**Bordetella pertussis ptxC, Pertussis toxin subunit 3 [P04979]**

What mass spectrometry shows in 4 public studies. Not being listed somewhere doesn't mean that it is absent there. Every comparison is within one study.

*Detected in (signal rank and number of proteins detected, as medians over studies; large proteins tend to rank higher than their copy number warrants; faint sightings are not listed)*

• cultured cells  no. 760 of 1500 (3 studies, 480 to 1600)

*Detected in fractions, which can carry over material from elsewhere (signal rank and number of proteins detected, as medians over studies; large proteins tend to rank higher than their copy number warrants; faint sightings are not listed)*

• cultured cells, culture medium  no. 8 of 710 (1 study)

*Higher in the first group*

• hfq deletion vs wild type, both in iron-replete medium — Bordetella pertussis Tohama I cultured in Steiner-Scholte medium — 2.8× (n=4)
• hfq deletion vs wild type, both in iron-depleted medium — Bordetella pertussis Tohama I cultured in Steiner-Scholte medium — 3.5× (n=4)
• iron-depleted vs iron-replete medium, hfq mutant — Bordetella pertussis Tohama I cultured in Steiner-Scholte medium — 1.9× (n=4)

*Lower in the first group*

• JN1 rplN 5'-UTR mutant vs wild type — TCA-precipitated culture supernatant of Bordetella pertussis Tohama I grown in Stainer-Scholte medium — 190× (n=3)
• 50 mM MgSO4 modulating conditions vs non-modulating conditions, in wild type — Bordetella pertussis Tohama I cells grown in Stainer-Scholte medium — 6.2× (n=5)